**Homo sapiens PTPMT1 Phosphatidylglycerophosphatase and protein-tyrosine phosphatase 1 [Q8WUK0] (entries 1 to 180 of 360)**

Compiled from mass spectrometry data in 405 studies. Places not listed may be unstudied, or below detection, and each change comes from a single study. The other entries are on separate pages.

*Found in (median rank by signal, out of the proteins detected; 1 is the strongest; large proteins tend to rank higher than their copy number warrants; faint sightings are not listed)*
sperm; no. 730 of 4000 (7 studies, 370 to 2200)
LNCaP AI cells; no. 1500 of 6700 (1 study)
semen; no. 810 of 1800 (1 study)
HEK293A cells; no. 1600 of 4400 (1 study)
oocytes; no. 1100 of 1900 (1 study)
RMG-1 cells; no. 1300 of 2500 (1 study)
germinal vesicle oocytes; no. 2000 of 6000 (1 study)
prostate tumor orthograft (Homo sapiens with Mus musculus); no. 1400 of 3000 (1 study)
2-cell embryo; no. 2100 of 6100 (1 study)
differentiated neurons; no. 1500 of 3200 (1 study)
MCF7-TR cells; no. 1500 of 3100 (1 study)
skin tumor; no. 2200 of 6500 (1 study)
ReN-derived astrocytes; no. 1400 of 2300 (1 study)
left ventricle myocardium; no. 1500 of 2800 (1 study)
HBLAK cells; no. 1400 of 2400 (1 study)
kidney tubules; no. 2000 of 5000 (1 study)
colorectal cancer organoids; no. 2300 of 6400 (1 study)
Caco-2 cells; no. 2100 of 5200 (3 studies, 120 to 4900)
ABC-1 cells; no. 1700 of 3300 (1 study)
prefrontal cortex; no. 2700 of 8500 (1 study)
prostate cancer cells; no. 2500 of 7100 (3 studies, 410 to 4400)
adrenal gland; no. 2500 of 6900 (2 studies, 1300 to 3800)
T47D cells; no. 2300 of 5600 (5 studies, 2000 to 2400)
medulla oblongata; no. 1700 of 2900 (1 study)
HMC3 cells; no. 2800 of 8100 (2 studies, 2600 to 2900)
skeletal muscle fibers; no. 1700 of 3200 (1 study)
NCI-H292 cells; no. 1400 of 2000 (1 study)
LNCaP cells; no. 2500 of 6000 (7 studies, 1600 to 2900)
NCI-H660 cells; no. 3100 of 9500 (1 study)
anterior lens capsule; no. 2400 of 5500 (1 study)
synovial fibroblasts; no. 2500 of 6000 (1 study)
VM-Cub-1 cells; no. 1600 of 2400 (1 study)
iPSC-derived astrocytes; no. 2700 of 6800 (3 studies, 1300 to 4600)
mobilized peripheral blood CD34+ cells; no. 3000 of 8300 (1 study)
induced hepatocytes; no. 2600 of 5900 (1 study)
bone marrow plasma cells; no. 2600 of 5900 (1 study)
liver; no. 2400 of 5200 (2 studies, 2200 to 2700)
retinal pigment epithelium; no. 2900 of 7100 (1 study)
breast; no. 3000 of 7300 (1 study)
glioblastoma primary cells; no. 2000 of 3200 (1 study)
cultured cancer cells; no. 3200 of 8300 (1 study)
H1299 cells; no. 3100 of 7500 (2 studies, 1500 to 4600)
iPSC-derived macrophages; no. 3400 of 9100 (1 study)
HEK293T cells (Homo sapiens with Severe acute respiratory syndrome coronavirus 2); no. 2600 of 5200 (1 study)
differentiated neural progenitor cells; no. 2700 of 5900 (1 study)
occipital cortex; no. 2200 of 3800 (1 study)
HSC-6 cells; no. 2000 of 3200 (1 study)
PSN1 cells; no. 3400 of 8900 (1 study)
RPE1 cells; no. 1900 of 2900 (1 study)
KM12 cells; no. 2700 of 5500 (2 studies, 2000 to 3400)
SW1463 cells; no. 3300 of 8600 (1 study)
proximal tubular epithelial cells; no. 2900 of 6400 (1 study)
retina; no. 2300 of 4100 (2 studies, 1100 to 3500)
diffuse intrinsic pontine glioma cells; no. 2100 of 3300 (1 study)
low-grade serous ovarian cancer cells; no. 2100 of 3400 (1 study)
leukemic stem/progenitor cells; no. 3200 of 7800 (1 study)
hippocampus; no. 2700 of 5300 (1 study)
HepG2 cells; no. 3300 of 7800 (11 studies, middle half 3100 to 4100)
HCC1937 cells; no. 2400 of 4100 (1 study)
induced pluripotent stem cells; no. 3400 of 7900 (4 studies, 2400 to 4300)
skeletal muscle; no. 2600 of 4700 (3 studies, 1800 to 2800)
left ventricle; no. 3100 of 6700 (2 studies, 2000 to 4200)
soleus muscle; no. 2300 of 3600 (1 study)
breast tumor; no. 2900 of 5700 (2 studies, 2600 to 3100)
brain; no. 2700 of 4900 (2 studies, 2200 to 3100)
hepatic stellate cells; no. 3000 of 6400 (1 study)
MCF-7 cells; no. 3100 of 6400 (19 studies, middle half 2700 to 3400)
LS180 cells; no. 4000 of 11000 (1 study)
PEO1 cells; no. 3000 of 6300 (1 study)
intestinal organoid monolayers (Homo sapiens with microbial community); no. 3100 of 6300 (1 study)
THP-1 cells; no. 2600 of 4600 (6 studies, 750 to 3500)
parietal cortex; no. 2300 of 3700 (1 study)
craniopharyngioma; no. 2300 of 3600 (1 study)
SU.86.86 cells; no. 3400 of 7900 (1 study)
KM12C cells; no. 3200 of 6800 (1 study)
occipital artery; no. 2500 of 4200 (1 study)
MIA PaCa-2 cells; no. 3100 of 6400 (6 studies, 2200 to 3500)
kidney cortex; no. 3100 of 6200 (1 study)
rectal cancer; no. 2500 of 4000 (1 study)
A549 cells (Homo sapiens with Influenza A virus); no. 3700 of 8800 (2 studies, 2100 to 5200)
MOLM-13 cells; no. 3200 of 6600 (2 studies, 1700 to 4700)
temporal artery; no. 2600 of 4200 (1 study)
bone marrow mesenchymal stromal cells; no. 3000 of 5800 (1 study)
macrophages; no. 2500 of 3900 (1 study)
hepatocytes; no. 2800 of 4800 (4 studies, 2500 to 3000)
CD4+ T cells; no. 3500 of 7700 (2 studies, 2600 to 4500)
jejunal enterocytes; no. 3100 of 6200 (1 study)
N/TERT-1 keratinocytes; no. 3400 of 6900 (1 study)
heart left ventricle; no. 3300 of 6800 (2 studies, 2100 to 4600)
jejunal enteroids; no. 3300 of 6700 (1 study)
SK-OV-3 cells; no. 2800 of 4800 (1 study)
HEK293T cells; no. 3300 of 6400 (17 studies, middle half 2800 to 4200)
cancer cell lines; no. 3300 of 6600 (1 study)
Panc-1 cells; no. 3400 of 6600 (2 studies, 2300 to 4400)
HL-60 cells; no. 2900 of 4800 (2 studies, 2000 to 3800)
CD4+ CAR-T cells; no. 3000 of 5100 (1 study)
iPSC-derived cardioids; no. 2800 of 4600 (1 study)
temporal cortex; no. 3100 of 5300 (1 study)
pancreatic stroma; no. 3100 of 5300 (1 study)
OE33 cells; no. 3100 of 5500 (1 study)
kidney; no. 2700 of 3900 (3 studies, 1800 to 4000)
A375 cells; no. 3200 of 5800 (3 studies, 2300 to 5700)
T-REx-293 cells; no. 4000 of 8900 (1 study)
SK-N-BE(2) cells; no. 3700 of 7600 (1 study)
QBI-293 cells; no. 3600 of 7000 (1 study)
mesenchymal stem cells; no. 3500 of 6800 (1 study)
valve interstitial cells; no. 3700 of 7600 (1 study)
SW480 cells; no. 3800 of 7900 (5 studies, 2500 to 4600)
microglia; no. 3600 of 7200 (1 study)
substantia nigra; no. 3000 of 5000 (2 studies, 2700 to 3400)
NALM-6 cells; no. 3900 of 8100 (1 study)
iPSC-derived neurons; no. 3900 of 8100 (3 studies, 2700 to 4600)
U2OS cells; no. 3500 of 6700 (7 studies, 2400 to 4800)
perirhinal cortex; no. 3100 of 4900 (1 study)
prostate cancer organoids; no. 3700 of 7100 (1 study)
bronchoalveolar lavage fluid; no. 3000 of 4600 (1 study)
testis; no. 3300 of 5700 (1 study)
SEM cells; no. 4000 of 8100 (1 study)
AMO-1 cells; no. 3200 of 5300 (1 study)
Huh7 cells; no. 3800 of 7400 (5 studies, 3400 to 4700)
BT-474 cells; no. 3300 of 5600 (3 studies, 2600 to 4400)
intestinal epithelial cell monolayers; no. 3300 of 5500 (1 study)
articular chondrocytes; no. 3800 of 7200 (1 study)
embryonic stem cells; no. 3800 of 7100 (2 studies, 3200 to 4400)
A431 cells; no. 3500 of 6200 (2 studies, 2500 to 4500)
patient-derived tumoroids; no. 3700 of 6600 (1 study)
22Rv1 cells; no. 3600 of 6300 (4 studies, 2900 to 4300)
KYSE-270 cells; no. 4100 of 8300 (1 study)
HAP1 cells; no. 3900 of 7400 (6 studies, 2500 to 4900)
iPSC-derived cardiomyocytes; no. 3700 of 6500 (3 studies, 2400 to 3800)
SW620 cells; no. 3800 of 6800 (3 studies, 2300 to 3900)
blastocyst; no. 3500 of 5800 (1 study)
MM.1S cells; no. 3800 of 7000 (3 studies, 3100 to 4600)
thoracic aorta; no. 3800 of 6800 (1 study)
Capan-2 cells; no. 3200 of 4900 (1 study)
KM12SM cells; no. 3800 of 6700 (1 study)
dermal fibroblasts; no. 4000 of 7500 (2 studies, 3600 to 4400)
fibroblasts; no. 4000 of 7600 (1 study)
293T cells; no. 4000 of 7600 (1 study)
293T cells (Homo sapiens with Severe acute respiratory syndrome coronavirus 2); no. 4000 of 7600 (1 study)
MDA-MB-231 cells; no. 4200 of 8200 (6 studies, 3600 to 6300)
LS1034 cells; no. 4100 of 7900 (1 study)
jejunal mucosa; no. 3800 of 6400 (1 study)
OV231 cells; no. 4000 of 7200 (1 study)
GP2d cells; no. 3700 of 6200 (1 study)
Calu-3 cells; no. 4100 of 7400 (2 studies, 3600 to 4600)
HCT116 cells; no. 3900 of 6700 (15 studies, middle half 3200 to 4400)
peripheral blood AML blasts; no. 3500 of 5500 (1 study)
Ewing sarcoma xenograft tumors (Homo sapiens with Mus musculus); no. 3600 of 5600 (1 study)
A549 cells (Homo sapiens with Human adenovirus C serotype 5); no. 3600 of 5600 (1 study)
A549 cells; no. 4200 of 7600 (8 studies, middle half 3700 to 4900)
gastric cancer cell lines; no. 4200 of 7500 (1 study)
Calu-3 cells (Homo sapiens with Severe acute respiratory syndrome coronavirus 2); no. 4200 of 7500 (2 studies, 3600 to 4800)
monocyte-derived macrophages; no. 3700 of 5800 (4 studies, 2400 to 4200)
MDA-MB-468 cells; no. 4000 of 6700 (3 studies, 3200 to 4300)
TT cells; no. 4400 of 8100 (1 study)
MCF10A cells; no. 4000 of 6800 (4 studies, 3800 to 5100)
BT-20 cells; no. 4400 of 8100 (1 study)
CA1 region of hippocampus; no. 3600 of 5300 (1 study)
HEK293 cells; no. 4100 of 7200 (17 studies, middle half 3600 to 4800)
enteroids; no. 3900 of 6300 (1 study)
H441 cells; no. 4300 of 7700 (2 studies, 3700 to 4900)
NCI-H929 cells; no. 4500 of 8500 (1 study)
ME-1 cells; no. 3700 of 5800 (1 study)
LS174T cells; no. 3800 of 6000 (1 study)
peripheral blood leukemia cells; no. 3700 of 5600 (2 studies, 3500 to 3900)
lung; no. 4600 of 8800 (3 studies, 3500 to 5800)
PC-3 cells; no. 4400 of 7900 (2 studies, 4100 to 4700)
Kasumi-1 cells; no. 3800 of 5900 (1 study)
SKOV3-IP1 cells; no. 3900 of 6300 (1 study)
D283 Med cells; no. 4800 of 9600 (1 study)
Panc 10.05 cells; no. 3700 of 5500 (1 study)
A549 cells (Homo sapiens with Simian adenovirus Y25 with Severe acute respiratory syndrome coronavirus 2); no. 4000 of 6400 (1 study)
exocrine pancreas parenchyma; no. 3800 of 5900 (1 study)
HT-29 cells; no. 4500 of 8300 (4 studies, 1200 to 5500)
BE(2)-C cells; no. 4300 of 7400 (1 study)
MDA-MB-231-LM2 cells; no. 3700 of 5600 (1 study)
LM3 cells; no. 3600 of 5300 (1 study)
K562 cells; no. 4200 of 7000 (10 studies, middle half 3900 to 4400)
glioblastoma cells; no. 4200 of 7200 (3 studies, 2700 to 6300)